Liver lipids of Ldlr-/- mice fed a cis-unsaturated high-fat diet

Ldlr-deficient mice, a common model of diet-induced hypercholesterolemia and atherosclerosis, were fed a 60% high-fat diet made from lard and olive oil for 16 weeks. Livers were freeze-clamped after a short fast. Lysophospholipids, phosphatidylcholines and ethanolamines, diacylglycerols, triacylglycerols and cholesteryl esters were measured by reversed-phase LC-MS in positive mode and are reported as sum compositions (total carbons:double bonds). Both male and female mice were used.

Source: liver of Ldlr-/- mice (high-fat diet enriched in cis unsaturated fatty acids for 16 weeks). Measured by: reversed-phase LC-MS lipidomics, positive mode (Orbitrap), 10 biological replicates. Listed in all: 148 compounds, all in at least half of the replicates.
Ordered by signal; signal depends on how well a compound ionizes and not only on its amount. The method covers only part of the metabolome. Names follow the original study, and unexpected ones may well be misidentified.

rank	metabolite
1	PC 36:2
2	PC 36:1
3	TG 52:2
4	TG 52:3
5	PC 38:4
6	PC 34:2
7	PC 38:6
8	PC 36:4
9	PC 36:3
10	PC 34:1
11	PC 38:3
12	TG 52:4
13	TG 54:3
14	TG 54:5
15	TG 54:4
16	TG 54:2
17	TG 50:3
18	TG 56:7
19	LPC 16:0
20	PC 38:5
21	TG 52:5
22	LPC 18:0
23	TG 54:6
24	TG 50:2
25	TG 56:6
26	DG 36:2
27	TG 56:8
28	DG 34:1
29	TG 50:1
30	TG 56:5
31	TG 56:3
32	PC 36:5
33	TG 50:4
34	PC 40:6
35	TG 52:1
36	PC 38:7
37	TG 54:7
38	PC 40:8
39	PC 34:3
40	PC 38:2
41	DG 34:2
42	LPC 18:1
43	PC 40:7
44	PE 38:6
45	PC 34:0
46	TG 52:6
47	PC 40:5
48	DG 36:3
49	TG 56:4
50	TG 48:2
51	LPC 20:4
52	TG 58:8
53	DG 38:4
54	TG 48:3
55	PC 40:4
56	TG 58:6
57	LPC 18:2
58	PC 32:0
59	PE 38:5
60	TG 56:2
61	DG 38:2
62	TG 50:5
63	TG 58:7
64	DG 36:1
65	PC 38:1
66	TG 54:8
67	TG 54:1
68	PE 40:7
69	PC 34:4
70	LPC 22:6
71	PE 36:4
72	TG 58:5
73	DG 38:3
74	PC 32:1
75	PC 36:6
76	PC 40:3
77	TG 48:1
78	CE 20:4
79	DG 36:4
80	DG 38:6
81	DG 38:5
82	DG 34:3
83	PC 36:0
84	PE 38:7
85	TG 58:3
86	LPC 20:3
87	TG 52:7
88	CE 18:1
89	CE 18:2
90	TG 48:0
91	PE 36:3
92	PE 36:2
93	TG 50:0
94	TG 58:4
95	DG 32:1
96	TG 60:7
97	PE 40:8
98	LPC 16:1
99	PC 40:2
100	PE 36:1
101	TG 60:8
102	LPE 20:4
103	LPE 18:0
104	PC 38:8
105	TG 50:6
106	PE 34:2
107	TG 60:6
108	LPE 22:6
109	CE 22:4
110	LPE 16:0
111	CE 20:3
112	PE 34:1
113	DG 32:2
114	DG 38:1
115	DG 32:0
116	LPC 20:1
117	LPC 20:0
118	LPE 18:1
119	DG 34:0
120	PC 34:5
121	LPC 22:5
122	TG 60:5
123	TG 52:0
124	TG 58:2
125	LPC 20:2
126	PC 36:7
127	TG 52:8
128	CE 16:1
129	TG 56:1
130	LPC 24:0
131	LPC 22:0
132	TG 60:4
133	LPC 22:4
134	TG 60:3
135	LPC 18:3
136	DG 36:0
137	LPE 18:2
138	LPC 14:0
139	LPC 24:1
140	CE 16:0
141	CE 20:2
142	LPC 22:1
143	LPE 22:5
144	TG 60:2
145	LPE 20:3
146	TG 58:1
147	PE 34:4
148	LPC 22:3

Phosphatidylcholines such as PC 36:2, PC 36:1 and PC 38:4 sit at the top next to triacylglycerols TG 52:2 and TG 52:3, as expected for a fat-loaded liver. Phosphatidylethanolamines rank low mainly because they respond weakly in positive ionization, so peak areas are not comparable between lipid classes.